Title: Concanavalin A-like lectin/glucanase (BT_3791), Bacteroides thetaiotaomicron

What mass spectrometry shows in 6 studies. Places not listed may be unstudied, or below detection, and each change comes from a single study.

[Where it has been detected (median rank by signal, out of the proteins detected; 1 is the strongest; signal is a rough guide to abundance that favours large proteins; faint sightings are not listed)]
cultured cells (Bacteroides thetaiotaomicron with Agathobacter rectalis); #620 of 2000 (1 study)
cultured cells; #1000 of 2000 (3 studies, 440 to 1200)

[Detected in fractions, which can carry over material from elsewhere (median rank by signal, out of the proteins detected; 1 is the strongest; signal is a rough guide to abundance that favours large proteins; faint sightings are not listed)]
cultured cells, outer membrane vesicles; #200 of 760 (1 study)
cultured cells, membranes; #870 of 3200 (1 study)

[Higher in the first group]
co-culture with Agathobacter rectalis vs mono-culture, in Bacteroides thetaiotaomicron grown anaerobically in mGAM medium: 2.3× (n=4)
rokA (glucokinase) deletion vs wild type, in whole cells of Bacteroides thetaiotaomicron VPI-5482: 3.9× (n=5)
rokA deletion in ppGpp0 background vs ppGpp0 alone, in whole cells of Bacteroides thetaiotaomicron VPI-5482: 5.1× (n=6)

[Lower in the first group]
egg-white protein vs yeast protein as sole carbon source, in Bacteroides thetaiotaomicron VPI-5482 cultures in minimal medium: 44× (n=4)
glucose-6-phosphate dehydrogenase (BT1221) deletion vs wild type, in outer membrane vesicles from cultures of Bacteroides thetaiotaomicron VPI-5482: 18× (n=5)
BT1221 (G6PDH) deletion vs wild type, in whole cells of Bacteroides thetaiotaomicron VPI-5482: 1.8× (n=6)